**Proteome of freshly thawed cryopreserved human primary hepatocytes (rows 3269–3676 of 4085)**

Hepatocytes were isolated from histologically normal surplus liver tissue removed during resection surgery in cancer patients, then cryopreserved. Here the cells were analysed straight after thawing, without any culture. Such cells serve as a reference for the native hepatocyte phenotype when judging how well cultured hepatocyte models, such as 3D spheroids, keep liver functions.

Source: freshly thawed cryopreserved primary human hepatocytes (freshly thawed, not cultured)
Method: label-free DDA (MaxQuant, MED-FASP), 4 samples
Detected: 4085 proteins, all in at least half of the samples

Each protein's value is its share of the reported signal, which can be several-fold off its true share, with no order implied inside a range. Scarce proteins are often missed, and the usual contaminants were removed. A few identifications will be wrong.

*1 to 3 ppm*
gene name	protein name
AAMDC	Mth938 domain-containing protein
AASDHPPT	L-aminoadipate-semialdehyde dehydrogenase-phosphopantetheinyl transferase
ABHD3	Phospholipase ABHD3
ACSL4	Long-chain-fatty-acid--CoA ligase 4
ADSS2	Adenylosuccinate synthetase isozyme 2
AGO3	Protein argonaute-3
AIDA	Axin interactor, dorsalization-associated protein
AK6	Adenylate kinase isoenzyme 6
AKAP12	A-kinase anchor protein 12
AKAP9	A-kinase anchor protein 9
AKT1S1	Proline-rich AKT1 substrate 1
ANGPTL3	Angiopoietin-related protein 3
ANGPTL4	Angiopoietin-related protein 4
ANO6	Anoctamin-6
ANXA13	Annexin A13
AP1G2	AP-1 complex subunit gamma-like 2
APBA1	Amyloid-beta A4 precursor protein-binding family A member 1
APLP2	Amyloid beta precursor like protein 2
APOC4	Apolipoprotein C-IV
AQP9	Aquaporin-9
AQR	RNA helicase aquarius
ARHGEF12	Rho guanine nucleotide exchange factor 12
ARHGEF7	Rho guanine nucleotide exchange factor 7
ARIH1	E3 ubiquitin-protein ligase ARIH1
ARL2BP	ADP-ribosylation factor-like protein 2-binding protein
ARRB1	Beta-arrestin-1
ASCC2	Activating signal cointegrator 1 complex subunit 2
ATG3	Ubiquitin-like-conjugating enzyme ATG3
ATG5	Autophagy protein 5
ATP2B1	Plasma membrane calcium-transporting ATPase 1
ATP6V0C	V-type proton ATPase 16 kDa proteolipid subunit c
ATP6V1D	V-type proton ATPase subunit D
BAG2	BAG family molecular chaperone regulator 2
BLVRA	Biliverdin reductase A
BOLA2	BolA-like protein 2
BOP1	Ribosome biogenesis protein BOP1
BTAF1	TATA-binding protein-associated factor 172
BTN3A3	Butyrophilin subfamily 3 member A3
C18orf32	UPF0729 protein C18orf32
C2	Complement C2
CAMK1	Calcium/calmodulin-dependent protein kinase type 1
CASP3	Caspase-3
CCDC40	Coiled-coil domain-containing protein 40
CCDC9	Coiled-coil domain-containing protein 9
CCDC93	Coiled-coil domain-containing protein 93
CD9	CD9 antigen
CD99	CD99 antigen
CDC37L1	Hsp90 co-chaperone Cdc37-like 1
CEMIP2	Cell surface hyaluronidase CEMIP2
CERT1	Ceramide transfer protein
CFAP20	Cilia- and flagella-associated protein 20
CFHR2	Complement factor H-related protein 2
CHERP	Calcium homeostasis endoplasmic reticulum protein
CHKB	Choline/ethanolamine kinase
CHMP7	Charged multivesicular body protein 7
CLASP2	CLIP-associating protein 2
CNN2	Calponin-2
CNNM3	Metal transporter CNNM3
CNOT2	CCR4-NOT transcription complex subunit 2
COG7	Conserved oligomeric Golgi complex subunit 7
COG8	Conserved oligomeric Golgi complex subunit 8
COLGALT1	Procollagen galactosyltransferase 1
COTL1	Coactosin-like protein
CPN2	Carboxypeptidase N subunit 2
CPSF3	Cleavage and polyadenylation specificity factor subunit 3
CRADD	Death domain-containing protein CRADD
CRELD2	Protein disulfide isomerase CRELD2
CRTAP	Cartilage-associated protein
CSTF1	Cleavage stimulation factor subunit 1
CTDSP1	Carboxy-terminal domain RNA polymerase II polypeptide A small phosphatase 1
CTNNAL1	Alpha-catulin
CTPS2	CTP synthase 2
CXorf38	Uncharacterized protein CXorf38
CYP4F22	Ultra-long-chain fatty acid omega-hydroxylase
DCAF5	DDB1- and CUL4-associated factor 5
DCTPP1	dCTP pyrophosphatase 1
DDX20	Probable ATP-dependent RNA helicase DDX20
DDX28	Probable ATP-dependent RNA helicase DDX28
DGAT2	Diacylglycerol O-acyltransferase 2
DGUOK	Deoxyguanosine kinase, mitochondrial
DHX16	Pre-mRNA-splicing factor ATP-dependent RNA helicase DHX16
DHX36	ATP-dependent DNA/RNA helicase DHX36
DIPK2A	Divergent protein kinase domain 2A
DNAJB4	DnaJ homolog subfamily B member 4
DNAJC1	DnaJ homolog subfamily C member 1
DRAP1	Dr1-associated corepressor
DUT	Deoxyuridine 5'-triphosphate nucleotidohydrolase, mitochondrial
DYM	Dymeclin
DYNC1LI1	Cytoplasmic dynein 1 light intermediate chain 1
DYNLRB1	Dynein light chain roadblock-type 1
E9PAM4	Phosphatidylinositol 4-kinase type 2
EDC4	Enhancer of mRNA-decapping protein 4
EEF1E1	Eukaryotic translation elongation factor 1 epsilon-1
EHBP1	EH domain-binding protein 1
EHD3	EH domain-containing protein 3
EHD4	EH domain-containing protein 4
ELANE	Neutrophil elastase
ELMO1	Engulfment and cell motility protein 1
EMC2	ER membrane protein complex subunit 2
EMC6	ER membrane protein complex subunit 6
EMC7	Endoplasmic reticulum membrane protein complex subunit 7
EML3	Echinoderm microtubule-associated protein-like 3
ENGASE	Cytosolic endo-beta-N-acetylglucosaminidase
ERI3	ERI1 exoribonuclease 3
ERO1B	ERO1-like protein beta
EXOC1	Exocyst complex component 1
EXOC7	Exocyst complex component 7
F11	Coagulation factor XI
FADD	FAS-associated death domain protein
FAM107B	Protein FAM107B
FAM169A	Soluble lamin-associated protein of 75 kDa
FAM234A	Protein FAM234A
FAM91A1	Protein FAM91A1
FAM98B	Protein FAM98B
FBXL12	F-box/LRR-repeat protein 12
FBXO22	F-box only protein 22
FBXO3	F-box only protein 3
FBXO7	F-box only protein 7
FES	Tyrosine-protein kinase Fes/Fps
FGD4	FYVE, RhoGEF and PH domain-containing protein 4
FGL1	Fibrinogen-like protein 1
FHIP1B	FHF complex subunit HOOK-interacting protein 1B
FIP1L1	Pre-mRNA 3'-end-processing factor FIP1
FUCA2	Plasma alpha-L-fucosidase
G6PD	Glucose-6-phosphate 1-dehydrogenase
GABARAP	Gamma-aminobutyric acid receptor-associated protein
GALNT1	Polypeptide N-acetylgalactosaminyltransferase 1
GAPVD1	GTPase-activating protein and VPS9 domain-containing protein 1
GATD1	Glutamine amidotransferase-like class 1 domain-containing protein 1
GDAP1	Ganglioside-induced differentiation-associated protein 1
GEMIN5	Gem-associated protein 5
GET4	Golgi to ER traffic protein 4 homolog
GGT7	Glutathione hydrolase 7
GIGYF2	GRB10-interacting GYF protein 2
GLYR1	Cytokine-like nuclear factor N-PAC
GMDS	GDP-mannose 4,6 dehydratase
GNL3	Guanine nucleotide-binding protein-like 3
GOLGA5	Golgin subfamily A member 5
GOPC	Golgi-associated PDZ and coiled-coil motif-containing protein
GOSR2	Golgi SNAP receptor complex member 2
GPAT3	Glycerol-3-phosphate acyltransferase 3
GPD1L	Glycerol-3-phosphate dehydrogenase 1-like protein
GPLD1	Phosphatidylinositol-glycan-specific phospholipase D
GPN1	GPN-loop GTPase 1
GPNMB	Transmembrane glycoprotein NMB
GPR180	Integral membrane protein GPR180
GRB14	Growth factor receptor-bound protein 14
GSDME	Gasdermin-E
GSTA4	Glutathione S-transferase A4
GSTP1	Glutathione S-transferase P
GSTT2B/GSTT2	Glutathione S-transferase theta-2B
H2AC25/H2AC4	Histone H2A type 3
H7C417	CRAL-TRIO domain-containing protein
HEATR3	HEAT repeat-containing protein 3
HERC4	Probable E3 ubiquitin-protein ligase HERC4
HERPUD1	Homocysteine-responsive endoplasmic reticulum-resident ubiquitin-like domain member 1 protein
HEXIM1	Protein HEXIM1
HNF4A	Hepatocyte nuclear factor 4-alpha
HSPA4L	Heat shock 70 kDa protein 4L
HTATSF1	17S U2 SnRNP complex component HTATSF1
IFI30	Gamma-interferon-inducible lysosomal thiol reductase
IGHM	Immunoglobulin heavy constant mu
IKBKB	Inhibitor of nuclear factor kappa-B kinase subunit beta
IMPACT	Protein IMPACT
INHBC	Inhibin beta C chain
INHBE	Inhibin beta E chain
INSR	Insulin receptor
INTS2	Integrator complex subunit 2
ISCA1	Iron-sulfur cluster assembly 1 homolog, mitochondrial
ITPR3	Inositol 1,4,5-trisphosphate-gated calcium channel ITPR3
KIAA1671	Uncharacterized protein KIAA1671
KRT7	Keratin, type II cytoskeletal 7
LAMB2	Laminin subunit beta-2
LAMTOR2	Ragulator complex protein LAMTOR2
LAMTOR5	Ragulator complex protein LAMTOR5
LARP1B	La-related protein 1B
LARP4	La-related protein 4
LARP7	La-related protein 7
LCAT	Phosphatidylcholine-sterol acyltransferase
LDLR	Low-density lipoprotein receptor
LIPA	Lysosomal acid lipase/cholesteryl ester hydrolase
LRATD2	Protein LRATD2
LRRC41	Leucine-rich repeat-containing protein 41
LRSAM1	E3 ubiquitin-protein ligase LRSAM1
LSG1	Large subunit GTPase 1 homolog
LTF	Lactotransferrin
LYRM7	Complex III assembly factor LYRM7
MAGIX	PDZ domain-containing protein MAGIX
MAP2K4	Dual specificity mitogen-activated protein kinase kinase 4
MAP3K20	Mitogen-activated protein kinase kinase kinase 20
MAP4K4	Mitogen-activated protein kinase kinase kinase kinase 4
MCC	Colorectal mutant cancer protein
MCM5	DNA replication licensing factor MCM5
MCM7	DNA replication licensing factor MCM7
MDN1	Midasin
MFSD1	Lysosomal dipeptide transporter MFSD1
MIEN1	Migration and invasion enhancer 1
MINDY1	Ubiquitin carboxyl-terminal hydrolase MINDY-1
MINPP1	Multiple inositol polyphosphate phosphatase 1
MISP3	Uncharacterized protein MISP3
MPG	DNA-3-methyladenine glycosylase
MPO	Myeloperoxidase
MPV17	Mitochondrial inner membrane protein Mpv17
MRPL3	Large ribosomal subunit protein uL3m
MRPL32	Large ribosomal subunit protein bL32m
MRPL48	Large ribosomal subunit protein mL48
MRPL58	Large ribosomal subunit protein mL62
MRPS15	Small ribosomal subunit protein uS15m
MRPS17	Small ribosomal subunit protein uS17m
MRPS18B	Small ribosomal subunit protein mS40
MRPS24	Small ribosomal subunit protein uS3m
MRPS28	Small ribosomal subunit protein bS1m
MRPS30	Large ribosomal subunit protein mL65
MRPS35	Small ribosomal subunit protein mS35
MRPS7	Small ribosomal subunit protein uS7m
MTSS2	Protein MTSS 2
MYADM	Myeloid-associated differentiation marker
MYO1E	Unconventional myosin-Ie
NAA10	N-alpha-acetyltransferase 10
NAA50	N-alpha-acetyltransferase 50
NADSYN1	Glutamine-dependent NAD(+) synthetase
NBEAL1	Neurobeachin-like protein 1
NCK1	SH2/SH3 adapter protein NCK1
NCKIPSD	NCK-interacting protein with SH3 domain
NDUFAF5	Arginine-hydroxylase NDUFAF5, mitochondrial
NECAP1	Adaptin ear-binding coat-associated protein 1
NELFCD	Negative elongation factor C/D
NPC1	NPC intracellular cholesterol transporter 1
NPEPL1	Probable aminopeptidase NPEPL1
NRBP2	Nuclear receptor-binding protein 2
NSUN4	5-cytosine rRNA methyltransferase NSUN4
NUBP1	Cytosolic Fe-S cluster assembly factor NUBP1
NUDCD1	NudC domain-containing protein 1
NUDT12	NAD-capped RNA hydrolase NUDT12
NUP188	Nucleoporin NUP188
NUP37	Nucleoporin Nup37
OAS3	2'-5'-oligoadenylate synthase 3
OPTN	Optineurin
OSBPL11	Oxysterol-binding protein-related protein 11
PALS2	Protein PALS2
PANK1	Pantothenate kinase 1
PATL1	Protein PAT1 homolog 1
PCM1	Pericentriolar material 1 protein
PCSK6	Proprotein convertase subtilisin/kexin type 6
PDK1	[Pyruvate dehydrogenase (acetyl-transferring)] kinase isozyme 1, mitochondrial
PDK3	[Pyruvate dehydrogenase (acetyl-transferring)] kinase isozyme 3, mitochondrial
PES1	Pescadillo homolog
PEX1	Peroxisomal ATPase PEX1
PFDN4	Prefoldin subunit 4
PI4K2A	Phosphatidylinositol 4-kinase type 2-alpha
PIGT	GPI-anchor transamidase component PIGT
PIGU	GPI-anchor transamidase component PIGU
PIK3C3	Phosphatidylinositol 3-kinase catalytic subunit type 3
PNPLA7	Patatin-like phospholipase domain-containing protein 7
POLRMT	DNA-directed RNA polymerase, mitochondrial
PPFIBP1	Liprin-beta-1
PPFIBP2	Liprin-beta-2
PPIL4	Peptidyl-prolyl cis-trans isomerase-like 4
PPM1G	Protein phosphatase 1G
PPP1CC	Serine/threonine-protein phosphatase PP1-gamma catalytic subunit
PPP1R3G	Protein phosphatase 1 regulatory subunit 3G
PPP4R1	Serine/threonine-protein phosphatase 4 regulatory subunit 1
PPP4R2	Serine/threonine-protein phosphatase 4 regulatory subunit 2
PPP4R3A	Serine/threonine-protein phosphatase 4 regulatory subunit 3A
PPP6R3	Serine/threonine-protein phosphatase 6 regulatory subunit 3
PRG4	Proteoglycan 4
PRORP	Mitochondrial ribonuclease P catalytic subunit
PROX1	Prospero homeobox protein 1
PRPF31	U4/U6 small nuclear ribonucleoprotein Prp31
PRRC2C	Protein PRRC2C
PRUNE1	Exopolyphosphatase PRUNE1
PSMG1	Proteasome assembly chaperone 1
PTDSS2	Phosphatidylserine synthase 2
PTPN1	Tyrosine-protein phosphatase non-receptor type 1
PTPN23	Tyrosine-protein phosphatase non-receptor type 23
PTTG1IP	Pituitary tumor-transforming gene 1 protein-interacting protein
PUS1	Pseudouridylate synthase 1 homolog
QRICH1	Transcriptional regulator QRICH1
QTRT1	Queuine tRNA-ribosyltransferase catalytic subunit 1
RAB2B	Ras-related protein Rab-2B
RAB5IF	GEL complex subunit OPTI
RAB8B	Ras-related protein Rab-8B
RABEPK	Rab9 effector protein with kelch motifs
RAD50	DNA repair protein RAD50
RAI14	Ankycorbin
RALGAPA2	Ral GTPase-activating protein subunit alpha-2
RALGAPB	Ral GTPase-activating protein subunit beta
RANBP10	Ran-binding protein 10
RAP1GDS1	Rap1 GTPase-GDP dissociation stimulator 1
RBM12	RNA-binding protein 12
RBM15	RNA-binding protein 15
RCC1L	RCC1-like G exchanging factor-like protein
RCN2	Reticulocalbin-2
REPS1	RalBP1-associated Eps domain-containing protein 1
REXO2	Oligoribonuclease, mitochondrial
RFTN1	Raftlin
RHOG	Rho-related GTP-binding protein RhoG
RIGI	Antiviral innate immune response receptor RIG-I
RINT1	RAD50-interacting protein 1
RNF185	E3 ubiquitin-protein ligase RNF185
RNF31	E3 ubiquitin-protein ligase RNF31
RP2	Protein XRP2
RPA3	Replication protein A 14 kDa subunit
RPAP3	RNA polymerase II-associated protein 3
RPF2	Ribosome production factor 2 homolog
RRAGC/RRAGD	Ras-related GTP-binding protein C
RRP1	Ribosomal RNA processing protein 1 homolog A
RRP12	RRP12-like protein
RRP8	Ribosomal RNA-processing protein 8
S100A6	Protein S100-A6
SAP30BP	SAP30-binding protein
SCAMP3	Secretory carrier-associated membrane protein 3
SDHAF2	Succinate dehydrogenase assembly factor 2, mitochondrial
SELENOS	Selenoprotein S
SEPTIN10	Septin-10
SERPINE1	Plasminogen activator inhibitor 1
SFXN4	Sideroflexin-4
SH3GL1	Endophilin-A2
SKIC3	Superkiller complex protein 3
SKIC8	Superkiller complex protein 8
SLC10A1	Hepatic sodium/bile acid cotransporter
SLC15A4	Solute carrier family 15 member 4
SLC30A5	Proton-coupled zinc antiporter SLC30A5
SLC35E1	Solute carrier family 35 member E1
SLC39A7	Zinc transporter SLC39A7
SLC4A1AP	Kanadaptin
SLK	STE20-like serine/threonine-protein kinase
SMAD2	Mothers against decapentaplegic homolog 2
SMARCA5	SWI/SNF-related matrix-associated actin-dependent regulator of chromatin subfamily A member 5
SMIM12	Small integral membrane protein 12
SMPD4	Sphingomyelin phosphodiesterase 4
SNW1	SNW domain-containing protein 1
SORL1	Sortilin-related receptor
SPEN	Msx2-interacting protein
SPTLC1	Serine palmitoyltransferase 1
SRSF4	Serine/arginine-rich splicing factor 4
STK16	Serine/threonine-protein kinase 16
STX12	Syntaxin-12
SULT1A4/SULT1A3	Sulfotransferase 1A4
SUPT5H	Transcription elongation factor SPT5
TAP2	Antigen peptide transporter 2
TBL1XR1	F-box-like/WD repeat-containing protein TBL1XR1
TBL3	Transducin beta-like protein 3
TCERG1	Transcription elongation regulator 1
TCOF1	Treacle protein
TDO2	Tryptophan 2,3-dioxygenase
TGFBI	Transforming growth factor-beta-induced protein ig-h3
THG1L	Probable tRNA(His) guanylyltransferase
THUMPD1	THUMP domain-containing protein 1
TIMM23B/TIMM23	Mitochondrial import inner membrane translocase subunit Tim23B
TIPRL	TIP41-like protein
TMEM143	Transmembrane protein 143
TMEM14C	Transmembrane protein 14C
TMEM161A	Transmembrane protein 161A
TMEM177	Transmembrane protein 177
TMEM220	Transmembrane protein 220
TMEM230	Transmembrane protein 230
TMEM238	Transmembrane protein 238
TMEM259	Membralin
TMEM38B	Trimeric intracellular cation channel type B
TMEM41A	Transmembrane protein 41A
TMEM53	Transmembrane protein 53
TMF1	TATA element modulatory factor
TOMM40L	Mitochondrial import receptor subunit TOM40B
TP53RK	EKC/KEOPS complex subunit TP53RK
TPRN	Taperin
TRABD	TraB domain-containing protein
TRAPPC11	Trafficking protein particle complex subunit 11
TRAPPC5	Trafficking protein particle complex subunit 5
TRNT1	CCA tRNA nucleotidyltransferase 1, mitochondrial
TSKU	Tsukushi
TTC39B	Tetratricopeptide repeat protein 39B
TTC7B	Tetratricopeptide repeat protein 7B
TXNDC15	Thioredoxin domain-containing protein 15
UBE2H	Ubiquitin-conjugating enzyme E2 H
UBE2O	(E3-independent) E2 ubiquitin-conjugating enzyme
UBE2R2	Ubiquitin-conjugating enzyme E2 R2
UBE3C	Ubiquitin-protein ligase E3C
UBL4A	Ubiquitin-like protein 4A
UBQLN2	Ubiquilin-2
UBQLN4	Ubiquilin-4
UBR1	E3 ubiquitin-protein ligase UBR1
UBTF	Nucleolar transcription factor 1
UPF2	Regulator of nonsense transcripts 2
UQCR11	Cytochrome b-c1 complex subunit 10
USP4	Ubiquitin carboxyl-terminal hydrolase 4
VASP	Vasodilator-stimulated phosphoprotein
VIPAS39	Spermatogenesis-defective protein 39 homolog
VPS13C	Intermembrane lipid transfer protein VPS13C
VPS35L	VPS35 endosomal protein-sorting factor-like
VTI1B	Vesicle transport through interaction with t-SNAREs homolog 1B
WARS2	Tryptophan--tRNA ligase, mitochondrial
WASH3P/WASH2P/WASHC1/…	Putative WAS protein family homolog 3
WDR43	WD repeat-containing protein 43
WFS1	Wolframin
WWOX	WW domain-containing oxidoreductase
XPC	DNA repair protein complementing XP-C cells
XPNPEP2	Xaa-Pro aminopeptidase 2
XPO5	Exportin-5
YIPF4	Protein YIPF4
YLPM1	YLP motif-containing protein 1
YTHDC2	3'-5' RNA helicase YTHDC2
YY1	Transcriptional repressor protein YY1
ZBTB20	Zinc finger and BTB domain-containing protein 20
ZCCHC8	Zinc finger CCHC domain-containing protein 8
ZFP91	E3 ubiquitin-protein ligase ZFP91
ZFPL1	Zinc finger protein-like 1
ZNF638	Zinc finger protein 638